## CL 72:8

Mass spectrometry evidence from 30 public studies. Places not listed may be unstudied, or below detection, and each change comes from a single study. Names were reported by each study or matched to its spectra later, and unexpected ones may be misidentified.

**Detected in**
liver (Mus musculus)  3 studies
iPSC-derived microglia (Homo sapiens)  2 studies
kidney (Mus musculus)  2 studies
sciatic nerve (Mus musculus)  2 studies
skeletal muscle (Mus musculus)  2 studies
heart (Mus musculus)  2 studies
subcutaneous adipose tissue (Homo sapiens)  1 study
GSC 8-11 cells (Homo sapiens)  1 study
skeletal muscle (Homo sapiens)  1 study
muscle (Homo sapiens)  1 study
liver (Homo sapiens)  1 study
tongue (Homo sapiens)  1 study
BT-549 cells (Homo sapiens)  1 study
aortic valve (Homo sapiens)  1 study
HAP1 cells (Homo sapiens)  1 study
HEK293 cells (Homo sapiens)  1 study
HT-1080 cells (Homo sapiens)  1 study
retina (Mus musculus)  1 study
blood plasma (Mus musculus)  1 study
epididymal adipose tissue (Mus musculus)  1 study
cerebral cortex (Mus musculus)  1 study
inguinal adipose tissue (Mus musculus)  1 study
perigonadal adipose tissue (Mus musculus)  1 study
brain (Mus musculus)  1 study
cortex (Mus musculus)  1 study
cultured cells (Mycoplasma mycoides)  1 study
distal colon (Rattus norvegicus)  1 study
colon (Rattus norvegicus)  1 study
intestinal neoplasm (Rattus norvegicus)  1 study
gastrocnemius muscle (Rattus norvegicus)  1 study
heart (Rattus norvegicus)  1 study
kidney (Rattus norvegicus)  1 study
lung (Rattus norvegicus)  1 study
liver (Rattus norvegicus)  1 study
brown adipose tissue (Rattus norvegicus)  1 study
white adipose tissue (Rattus norvegicus)  1 study

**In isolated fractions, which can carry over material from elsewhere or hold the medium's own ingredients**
gastrocnemius muscle, mitochondria (Rattus norvegicus)  1 study

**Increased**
colon of rats; fish oil vs control: 1.9x (n=3)

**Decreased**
cerebral cortex of male C57BL/6J mice; aged (112 weeks) vs young (8 weeks): 3.1x (n=5)
liver biopsies from human patients; cirrhosis vs normal liver: 1.6x (n=20)
thioglycollate-elicited peritoneal macrophages of male mice; high cholesterol/high fat diet vs normal diet, both wild type: 4.7x (n=9)
thioglycollate-elicited peritoneal macrophages of male mice; high cholesterol/high fat diet vs normal diet, both Ldlr knockout: 3x (n=9)
femoral muscle of male C57BL/6J mice; aged (112 weeks) vs young (8 weeks): 1.8x (n=5)
left supraspinatus muscle of rats; 10 days after rotator cuff tear vs before tear: 2x (n=5)
left supraspinatus muscle of rats; 30 days after rotator cuff tear vs before tear: 3.2x (n=5)
tongue epithelial tissue of oral cancer patients; oral squamous cell carcinoma vs healthy contralateral tongue tissue: 3.2x (n=10)